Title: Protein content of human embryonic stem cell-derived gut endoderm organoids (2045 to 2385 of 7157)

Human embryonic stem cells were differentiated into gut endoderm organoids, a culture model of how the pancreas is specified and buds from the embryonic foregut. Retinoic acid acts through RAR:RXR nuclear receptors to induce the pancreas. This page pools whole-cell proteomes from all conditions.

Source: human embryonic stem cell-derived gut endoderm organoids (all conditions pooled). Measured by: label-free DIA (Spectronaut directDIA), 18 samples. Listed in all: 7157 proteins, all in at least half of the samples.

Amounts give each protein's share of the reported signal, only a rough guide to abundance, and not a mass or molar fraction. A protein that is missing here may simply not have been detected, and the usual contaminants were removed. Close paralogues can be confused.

rank	symbol	protein_name	abundance (ppm)
2045	SMARCB1	SWI/SNF-related matrix-associated actin-dependent regulator of chromatin subfamily B member 1	46
2046	LSG1	Large subunit GTPase 1 homolog	46
2047	PPP4R3A	Serine/threonine-protein phosphatase 4 regulatory subunit 3A	46
2048	NIT2	Omega-amidase NIT2	46
2049	TRNT1	CCA tRNA nucleotidyltransferase 1, mitochondrial	46
2050	EPHB4	Ephrin type-B receptor 4	46
2051	RACGAP1	Rac GTPase-activating protein 1	46
2052	TFIP11	Tuftelin-interacting protein 11	46
2053	SNX5	Sorting nexin-5	46
2054	OTUD4	OTU domain-containing protein 4	46
2055	CLPX	ATP-dependent clpX-like chaperone, mitochondrial	46
2056	GGT1	Glutathione hydrolase 1 proenzyme	46
2057	OXSR1	Serine/threonine-protein kinase OSR1	46
2058	KIF11	Kinesin-like protein KIF11	46
2059	COL6A1	Collagen alpha-1(VI) chain	46
2060	ENOPH1	Enolase-phosphatase E1	46
2061	ASL	Argininosuccinate lyase	46
2062	STK4	Isoform of Q13043, Non-specific serine/threonine protein kinase	46
2063	BPTF	Nucleosome-remodeling factor subunit BPTF	45
2064	LIN28B	Isoform of Q6ZN17, Protein lin-28 homolog B	45
2065	ZMYND8	MYND-type zinc finger-containing chromatin reader ZMYND8	45
2066	APLP2	Amyloid beta precursor like protein 2	45
2067	TFAM	Transcription factor A, mitochondrial	45
2068	ITGAV	Integrin alpha-V	45
2069	ASPH	Aspartyl/asparaginyl beta-hydroxylase	45
2070	ZNF830	Zinc finger protein 830	45
2071	NSMCE1	Non-structural maintenance of chromosomes element 1 homolog	45
2072	FABP3	Fatty acid-binding protein, heart	45
2073	PRIM1	DNA primase small subunit	45
2074	UBA5	Ubiquitin-like modifier-activating enzyme 5	45
2075	ARHGAP18	Rho GTPase-activating protein 18	45
2076	ORC3	Origin recognition complex subunit 3	45
2077	STRN	Striatin	45
2078	SIRT1	NAD-dependent protein deacetylase sirtuin-1	45
2079	CERT1	Ceramide transfer protein	45
2080	GRPEL1	GrpE protein homolog 1, mitochondrial	45
2081	TNKS1BP1	182 kDa tankyrase-1-binding protein	45
2082	AIDA	Axin interactor, dorsalization-associated protein	45
2083	CHMP1A	Charged multivesicular body protein 1a	45
2084	BIN1	Myc box-dependent-interacting protein 1	45
2085	CC2D1A	Coiled-coil and C2 domain-containing protein 1A	45
2086	CHD8	Chromodomain-helicase-DNA-binding protein 8	45
2087	GSTM2	Glutathione S-transferase Mu 2	45
2088	CPT2	Carnitine O-palmitoyltransferase 2, mitochondrial	45
2089	DERA	Deoxyribose-phosphate aldolase	45
2090	HIKESHI	Protein Hikeshi	45
2091	SNCA	Alpha-synuclein	45
2092	WNK2	Serine/threonine-protein kinase WNK2	44
2093	ARPC1B	Actin-related protein 2/3 complex subunit 1B	44
2094	GALNT7	N-acetylgalactosaminyltransferase 7	44
2095	SPAG9	C-Jun-amino-terminal kinase-interacting protein 4	44
2096	RNASEH2A	Ribonuclease H2 subunit A	44
2097	CREB1	Cyclic AMP-responsive element-binding protein 1	44
2098	TMTC3	Protein O-mannosyl-transferase TMTC3	44
2099	PLS3	Plastin-3	44
2100	PPA2	Inorganic pyrophosphatase 2, mitochondrial	44
2101	OSGEP	tRNA N6-adenosine threonylcarbamoyltransferase	44
2102	SPTLC1	Serine palmitoyltransferase 1	44
2103	ANXA4	Annexin A4	44
2104	LEMD3	Inner nuclear membrane protein Man1	44
2105	RPP30	Ribonuclease P protein subunit p30	44
2106	MIPEP	Mitochondrial intermediate peptidase	44
2107	PRP4K	Serine/threonine-protein kinase PRP4 homolog	44
2108	PURA	Transcriptional activator protein Pur-alpha	44
2109	DIS3L2	DIS3-like exonuclease 2	44
2110	COX5A	Cytochrome c oxidase subunit 5A, mitochondrial	44
2111	DPY30	Protein dpy-30 homolog	44
2112	DHX37	Probable ATP-dependent RNA helicase DHX37	44
2113	GNAI1	Guanine nucleotide-binding protein G(i) subunit alpha-1	44
2114	RPRD2	Regulation of nuclear pre-mRNA domain-containing protein 2	44
2115	TRAPPC10	Trafficking protein particle complex subunit 10	44
2116	CWC22	Pre-mRNA-splicing factor CWC22 homolog	44
2117	POLR3F	DNA-directed RNA polymerase III subunit RPC6	44
2118	GFM1	Elongation factor G, mitochondrial	44
2119	TOR1AIP1	Torsin-1A-interacting protein 1	44
2120	PLBD2	Putative phospholipase B-like 2	44
2121	DCPS	m7GpppX diphosphatase	44
2122	NUDT16L1	Tudor-interacting repair regulator protein	44
2123	HADHA	Trifunctional enzyme subunit alpha, mitochondrial	44
2124	NOP53	Ribosome biogenesis protein NOP53	44
2125	ZRANB2	Zinc finger Ran-binding domain-containing protein 2	44
2126	CNOT9	CCR4-NOT transcription complex subunit 9	44
2127	CDH1	Cadherin-1	44
2128	SPART	Spartin	44
2129	POU2F1	POU domain, class 2, transcription factor 1	44
2130	PLOD3	Multifunctional procollagen lysine hydroxylase and glycosyltransferase LH3	44
2131	ACADVL	Very long-chain specific acyl-CoA dehydrogenase, mitochondrial	44
2132	NRM	Nurim	44
2133	EMC7	Endoplasmic reticulum membrane protein complex subunit 7	44
2134	RPAP3	RNA polymerase II-associated protein 3	44
2135	NOL6	Nucleolar protein 6	43
2136	MAZ	Myc-associated zinc finger protein	43
2137	GRK2	Beta-adrenergic receptor kinase 1	43
2138	MRPS16	Small ribosomal subunit protein bS16m	43
2139	MTPN	Myotrophin	43
2140	UBA3	NEDD8-activating enzyme E1 catalytic subunit	43
2141	PWP1	Periodic tryptophan protein 1 homolog	43
2142	SSH1	Protein phosphatase Slingshot homolog 1	43
2143	MSI2	RNA-binding protein Musashi homolog 2	43
2144	PACSIN3	Protein kinase C and casein kinase substrate in neurons protein 3	43
2145	MGAT1	Alpha-1,3-mannosyl-glycoprotein 2-beta-N-acetylglucosaminyltransferase	43
2146	AGO2	Protein argonaute-2	43
2147	PPP6R3	Serine/threonine-protein phosphatase 6 regulatory subunit 3	43
2148	MFAP1	Microfibrillar-associated protein 1	43
2149	HSBP1	Heat shock factor-binding protein 1	43
2150	SH3GLB1	Endophilin-B1	43
2151	PMPCB	Mitochondrial-processing peptidase subunit beta	43
2152	PUS7	Pseudouridylate synthase 7 homolog	43
2153	SELENOT	Thioredoxin reductase-like selenoprotein T	43
2154	UTP15	U3 small nucleolar RNA-associated protein 15 homolog	43
2155	ATP5MK	ATP synthase F(0) complex subunit k, mitochondrial	43
2156	GTF2E2	Transcription initiation factor IIE subunit beta	43
2157	NUDCD1	NudC domain-containing protein 1	43
2158	TIMM9	Mitochondrial import inner membrane translocase subunit Tim9	43
2159	HEBP2	Heme-binding protein 2	43
2160	RBM6	RNA-binding protein 6	43
2161	WDR46	WD repeat-containing protein 46	43
2162	RTF1	RNA polymerase-associated protein RTF1 homolog	43
2163	NSUN5	28S rRNA (cytosine-C(5))-methyltransferase	43
2164	POGZ	Pogo transposable element with ZNF domain	43
2165	CCDC50	Coiled-coil domain-containing protein 50	43
2166	SEC16A	Protein transport protein Sec16A	42
2167	HDGFL3	Hepatoma-derived growth factor-related protein 3	42
2168	STK26	Serine/threonine-protein kinase 26	42
2169	LGALSL	Galectin-related protein	42
2170	TIPRL	TIP41-like protein	42
2171	RRP1	Ribosomal RNA processing protein 1 homolog A	42
2172	CDK12	Cyclin-dependent kinase 12	42
2173	NBN	Nibrin	42
2174	TIMM13	Mitochondrial import inner membrane translocase subunit Tim13	42
2175	PPP2R5D	Serine/threonine-protein phosphatase 2A 56 kDa regulatory subunit delta isoform	42
2176	POGLUT3	Protein O-glucosyltransferase 3	42
2177	RNF20	E3 ubiquitin-protein ligase BRE1A	42
2178	TBC1D9B	TBC1 domain family member 9B	42
2179	ARPC1A	Actin-related protein 2/3 complex subunit 1A	42
2180	NEPRO	Nucleolus and neural progenitor protein	42
2181	NME4	Nucleoside diphosphate kinase, mitochondrial	42
2182	NOL9	Polynucleotide 5'-hydroxyl-kinase NOL9	42
2183	DOHH	Deoxyhypusine hydroxylase	42
2184	ETFA	Electron transfer flavoprotein subunit alpha, mitochondrial	42
2185	UNC119B	Protein unc-119 homolog B	42
2186	NOC4L	Nucleolar complex protein 4 homolog	42
2187	METTL13	eEF1A lysine and N-terminal methyltransferase	42
2188	NDUFS6	NADH dehydrogenase [ubiquinone] iron-sulfur protein 6, mitochondrial	42
2189	CPSF4	Cleavage and polyadenylation specificity factor subunit 4	42
2190	LZIC	Protein LZIC	42
2191	ACO2	Aconitate hydratase, mitochondrial	42
2192	VRK1	Serine/threonine-protein kinase VRK1	42
2193	HK1	Hexokinase-1	42
2194	NUP188	Nucleoporin NUP188	42
2195	NEO1	Neogenin	42
2196	SNX1	Sorting nexin-1	42
2197	PRKACA	cAMP-dependent protein kinase catalytic subunit alpha	42
2198	ERMP1	Endoplasmic reticulum metallopeptidase 1	42
2199	C12orf57	Protein C10	42
2200	NXN	Nucleoredoxin	42
2201	AKAP12	A-kinase anchor protein 12	41
2202	LGMN	Legumain	41
2203	TMED1	Transmembrane emp24 domain-containing protein 1	41
2204	NRF1	Nuclear respiratory factor 1	41
2205	RCL1	RNA 3'-terminal phosphate cyclase-like protein	41
2206	ZC3H11A	Zinc finger CCCH domain-containing protein 11A	41
2207	GAPVD1	GTPase-activating protein and VPS9 domain-containing protein 1	41
2208	NCBP3	Nuclear cap-binding protein subunit 3	41
2209	NT5C	5'(3')-deoxyribonucleotidase, cytosolic type	41
2210	GTF3C4	General transcription factor 3C polypeptide 4	41
2211	CCS	Copper chaperone for superoxide dismutase	41
2212	NES	Nestin	41
2213	FTH1	Ferritin heavy chain	41
2214	GGCX	Vitamin K-dependent gamma-carboxylase	41
2215	ZNF724	Zinc finger protein 724	41
2216	GLDC	Glycine dehydrogenase (decarboxylating), mitochondrial	41
2217	EPB41	Protein 4.1	41
2218	S100A16	Protein S100-A16	41
2219	TMEM87A	Transmembrane protein 87A	41
2220	MDC1	Mediator of DNA damage checkpoint protein 1	41
2221	PSMB3	Proteasome subunit beta type-3	41
2222	ZMYM4	Zinc finger MYM-type protein 4	41
2223	PARP2	Poly [ADP-ribose] polymerase 2	41
2224	RAB21	Ras-related protein Rab-21	40
2225	SUCLA2	Succinate--CoA ligase [ADP-forming] subunit beta, mitochondrial	40
2226	SPAG7	Sperm-associated antigen 7	40
2227	RBM12B	RNA-binding protein 12B	40
2228	PTBP2	Polypyrimidine tract-binding protein 2	40
2229	WNK1	Serine/threonine-protein kinase WNK1	40
2230	TFG	Protein TFG	40
2231	METTL26	Methyltransferase-like 26	40
2232	ECH1	Delta(3,5)-Delta(2,4)-dienoyl-CoA isomerase, mitochondrial	40
2233	S100A4	Protein S100-A4	40
2234	ARPP19	cAMP-regulated phosphoprotein 19	40
2235	SON	Protein SON	40
2236	NUP107	Nuclear pore complex protein Nup107	40
2237	MYO18A	Unconventional myosin-XVIIIa	40
2238	TBL3	Transducin beta-like protein 3	40
2239	GOSR1	Golgi SNAP receptor complex member 1	40
2240	FNBP1L	Formin-binding protein 1-like	40
2241	PFN2	Profilin-2	40
2242	RHOT2	Mitochondrial Rho GTPase 2	40
2243	MGST1	Microsomal glutathione S-transferase 1	40
2244	GMPPA	Mannose-1-phosphate guanylyltransferase regulatory subunit alpha	40
2245	GOLIM4	Golgi integral membrane protein 4	40
2246	ACAD9	Complex I assembly factor ACAD9, mitochondrial	40
2247	OTULIN	Ubiquitin thioesterase otulin	40
2248	SEMA4C	Semaphorin-4C	40
2249	USP28	Ubiquitin carboxyl-terminal hydrolase 28	40
2250	IMP3	U3 small nucleolar ribonucleoprotein protein IMP3	40
2251	MRPL39	Large ribosomal subunit protein mL39	40
2252	IVD	Isovaleryl-CoA dehydrogenase, mitochondrial	40
2253	CGNL1	Cingulin-like protein 1	40
2254	GOLPH3L	Golgi phosphoprotein 3-like	40
2255	FTO	Alpha-ketoglutarate-dependent dioxygenase FTO	40
2256	ETFB	Electron transfer flavoprotein subunit beta	40
2257	WASHC4	WASH complex subunit 4	39
2258	POLB	DNA polymerase beta	39
2259	INTS5	Integrator complex subunit 5	39
2260	AACS	Acetoacetyl-CoA synthetase	39
2261	PPIL3	Peptidyl-prolyl cis-trans isomerase-like 3	39
2262	CLP1	Polyribonucleotide 5'-hydroxyl-kinase Clp1	39
2263	WASHC5	WASH complex subunit 5	39
2264	SPINT1	Kunitz-type protease inhibitor 1	39
2265	RSF1	Remodeling and spacing factor 1	39
2266	GXYLT1	Glucoside xylosyltransferase 1	39
2267	EIF3J	Eukaryotic translation initiation factor 3 subunit J	39
2268	ELP1	Elongator complex protein 1	39
2269	INTS9	Integrator complex subunit 9	39
2270	PMM2	Phosphomannomutase 2	39
2271	S100A10	Protein S100-A10	39
2272	VIPAS39	Spermatogenesis-defective protein 39 homolog	39
2273	CREBBP	CREB-binding protein	39
2274	PGM2	Phosphopentomutase	39
2275	MAP7D1	MAP7 domain-containing protein 1	39
2276	ALDH3A2	Aldehyde dehydrogenase family 3 member A2	39
2277	CORO1C	Coronin-1C	39
2278	HEATR1	HEAT repeat-containing protein 1	39
2279	SDC4	Syndecan-4	39
2280	MYH14	Myosin-14	39
2281	SSU72	RNA polymerase II subunit A C-terminal domain phosphatase SSU72	39
2282	NAA35	N-alpha-acetyltransferase 35, NatC auxiliary subunit	39
2283	GNPNAT1	Glucosamine 6-phosphate N-acetyltransferase	39
2284	TRIP12	Isoform of Q14669, E3 ubiquitin-protein ligase TRIP12	39
2285	CLK2	Dual specificity protein kinase CLK2	39
2286	CCDC93	Coiled-coil domain-containing protein 93	39
2287	FSTL1	Follistatin-related protein 1	39
2288	SAPCD2	Suppressor APC domain-containing protein 2	39
2289	PCYT1A	Choline-phosphate cytidylyltransferase A	39
2290	AGPS	Alkyldihydroxyacetonephosphate synthase, peroxisomal	39
2291	FKBP5	Peptidyl-prolyl cis-trans isomerase FKBP5	39
2292	STT3B	Dolichyl-diphosphooligosaccharide--protein glycosyltransferase subunit STT3B	39
2293	SKIC8	Superkiller complex protein 8	39
2294	AKAP8	A-kinase anchor protein 8	38
2295	XAB2	Pre-mRNA-splicing factor SYF1	38
2296	EMC1	ER membrane protein complex subunit 1	38
2297	DNMBP	Dynamin-binding protein	38
2298	AHCTF1	Protein ELYS	38
2299	BCAM	Basal cell adhesion molecule	38
2300	ZMYM3	Zinc finger MYM-type protein 3	38
2301	VBP1	Prefoldin subunit 3	38
2302	THUMPD1	THUMP domain-containing protein 1	38
2303	RDH11	Retinol dehydrogenase 11	38
2304	WASL	Actin nucleation-promoting factor WASL	38
2305	PNPLA6	Patatin-like phospholipase domain-containing protein 6	38
2306	SWAP70	Switch-associated protein 70	38
2307	PIK3C2A	Phosphatidylinositol 4-phosphate 3-kinase C2 domain-containing subunit alpha	38
2308	PAK4	Serine/threonine-protein kinase PAK 4	38
2309	ORC4	Origin recognition complex subunit 4	38
2310	CAMSAP3	Calmodulin-regulated spectrin-associated protein 3	38
2311	CCNK	Cyclin-K	38
2312	NOTCH2	Neurogenic locus notch homolog protein 2	38
2313	EIF6	Eukaryotic translation initiation factor 6	38
2314	IWS1	Protein IWS1 homolog	38
2315	TAB1	TGF-beta-activated kinase 1 and MAP3K7-binding protein 1	38
2316	TRIP4	Activating signal cointegrator 1	38
2317	SLC39A10	Zinc transporter ZIP10	38
2318	TYRO3	Tyrosine-protein kinase receptor TYRO3	38
2319	HK2	Isoform of P52789, Hexokinase	38
2320	WASH2P	WAS protein family homolog 2	38
2321	DCAF13	DDB1- and CUL4-associated factor 13	38
2322	MRPL19	Large ribosomal subunit protein bL19m	38
2323	S100A14	Protein S100-A14	38
2324	SDAD1	Protein SDA1 homolog	38
2325	ENSG00000284057	ENSG00000284057 readthrough, Cofactor required for Sp1 transcriptional activation subunit 6	38
2326	ZNF589	Zinc finger protein 589	38
2327	DAZAP1	DAZ-associated protein 1	38
2328	BCR	Breakpoint cluster region protein	38
2329	ATP6V1H	V-type proton ATPase subunit H	38
2330	RAD21	Double-strand-break repair protein rad21 homolog	38
2331	IGFBP3	Insulin-like growth factor-binding protein 3	38
2332	ABCD3	ATP-binding cassette sub-family D member 3	38
2333	PPP1CB	Serine/threonine-protein phosphatase PP1-beta catalytic subunit	38
2334	PDIA5	Protein disulfide-isomerase A5	38
2335	MRPL41	Large ribosomal subunit protein mL41	38
2336	EHMT2	Histone-lysine N-methyltransferase EHMT2	38
2337	NEU1	Sialidase-1	38
2338	PTPN14	Tyrosine-protein phosphatase non-receptor type 14	38
2339	UFM1	Ubiquitin-fold modifier 1	38
2340	GAR1	H/ACA ribonucleoprotein complex subunit 1	38
2341	CERS4	Ceramide synthase 4	37
2342	PRKAR1A	cAMP-dependent protein kinase type I-alpha regulatory subunit	37
2343	VPS36	Vacuolar protein-sorting-associated protein 36	37
2344	NMNAT1	Nicotinamide/nicotinic acid mononucleotide adenylyltransferase 1	37
2345	OTUD6B	Deubiquitinase OTUD6B	37
2346	MT-ATP8	ATP synthase F(0) complex subunit 8	37
2347	RSL24D1	Probable ribosome biogenesis protein RLP24	37
2348	WDR55	WD repeat-containing protein 55	37
2349	PPP6C	Serine/threonine-protein phosphatase 6 catalytic subunit	37
2350	SEC24C	Protein transport protein Sec24C	37
2351	NAXE	NAD(P)H-hydrate epimerase	37
2352	EIF2S2	Eukaryotic translation initiation factor 2 subunit 2	37
2353	STRN4	Striatin-4	37
2354	WDR26	Isoform of Q9H7D7, WD repeat-containing protein 26	37
2355	UTP18	U3 small nucleolar RNA-associated protein 18 homolog	37
2356	SMAP2	Stromal membrane-associated protein 2	37
2357	NECTIN2	Nectin-2	37
2358	FAHD2A	Oxaloacetate tautomerase FAHD2A, mitochondrial	37
2359	CLNS1A	Methylosome subunit pICln	37
2360	LCMT1	Leucine carboxyl methyltransferase 1	37
2361	NOL7	U3 small nucleolar RNA-associated protein NOL7	37
2362	VAV2	Guanine nucleotide exchange factor VAV2	37
2363	EIF4EBP1	Eukaryotic translation initiation factor 4E-binding protein 1	37
2364	HGH1	Protein HGH1 homolog	37
2365	PLCG2	1-phosphatidylinositol 4,5-bisphosphate phosphodiesterase gamma-2	37
2366	TSG101	Tumor susceptibility gene 101 protein	37
2367	POLR2J	DNA-directed RNA polymerase II subunit RPB11-a	37
2368	GINS4	DNA replication complex GINS protein SLD5	37
2369	GTF2B	Transcription initiation factor IIB	37
2370	MTCH1	Mitochondrial carrier homolog 1	37
2371	YEATS4	YEATS domain-containing protein 4	37
2372	UCKL1	Uridine-cytidine kinase-like 1	37
2373	CENPV	Centromere protein V	37
2374	HIBADH	3-hydroxyisobutyrate dehydrogenase, mitochondrial	37
2375	RBM7	Isoform of Q9Y580, RRM domain-containing protein	36
2376	UHRF1	E3 ubiquitin-protein ligase UHRF1	36
2377	ROCK2	Rho-associated protein kinase 2	36
2378	SUZ12	Polycomb protein SUZ12	36
2379	METTL9	Protein-L-histidine N-pros-methyltransferase	36
2380	SF3B4	Splicing factor 3B subunit 4	36
2381	POLA2	DNA polymerase alpha subunit B	36
2382	TARDBP	TAR DNA-binding protein 43	36
2383	ZFAND6	AN1-type zinc finger protein 6	36
2384	ALDOC	Isoform of P09972, Fructose-bisphosphate aldolase	36
2385	CDK13	Cyclin-dependent kinase 13	36